PC 18:2_18:3

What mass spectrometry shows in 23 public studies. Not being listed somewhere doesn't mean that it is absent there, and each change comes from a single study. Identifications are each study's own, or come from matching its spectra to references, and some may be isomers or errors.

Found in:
- blood plasma (Homo sapiens) — 7 studies
- liver (Mus musculus) — 4 studies
- blood plasma (Mus musculus) — 3 studies
- bulb (Allium sativum) — 1 study
- aerial parts (Arabidopsis thaliana) — 1 study
- shoot (Arabidopsis thaliana) — 1 study
- fruit (Fragaria x ananassa) — 1 study
- whole body (Haemonchus contortus) — 1 study
- blood serum (Homo sapiens) — 1 study
- tongue (Homo sapiens) — 1 study
- subcutaneous adipose tissue (Homo sapiens) — 1 study
- visceral adipose tissue (Homo sapiens) — 1 study
- MCF-7 cells (Homo sapiens) — 1 study
- A549 cells (Homo sapiens) — 1 study
- leaf (Lactuca sativa) — 1 study
- fruit (Malus domestica) — 1 study
- adrenal gland (Mus musculus) — 1 study
- brown adipose tissue (Mus musculus) — 1 study
- small intestine (Mus musculus) — 1 study
- white adipose tissue (Mus musculus) — 1 study
- feces (Mus musculus) — 1 study
- heart (Mus musculus) — 1 study
- liver tumor (Mus musculus) — 1 study
- white adipose tissue (Myotis lucifugus) — 1 study
- leaf (Ocimum basilicum) — 1 study
- aerial parts (Oryza sativa) — 1 study
- aerial parts (Solanum melongena) — 1 study

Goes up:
- serum of adult people | Crohn disease vs non-IBD controls | 2.1x (n=20)
- bone marrow-derived macrophages from male C57BL/6J mice | TLR7 ligand (48 h) vs no ligand, both preloaded with acetylated LDL | 2.3x (n=4)
- bone marrow-derived macrophages from male C57BL/6J mice | TLR9 ligand (48 h) vs no ligand, both preloaded with acetylated LDL | 1.9x (n=4)

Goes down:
- liver of adult male mice | chronic 10% CCl4 vs olive oil control | 3.3x (n=6)
- upper-ground parts of 17-day-old Arabidopsis thaliana Col-0 plants grown on agar plates | heat stress (38 °C, 1 day) vs control (22 °C) | 1.5x (n=3)

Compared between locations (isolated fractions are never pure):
- Homo sapiens | visceral vs subcutaneous adipose tissue, obese | 2x higher (n=6)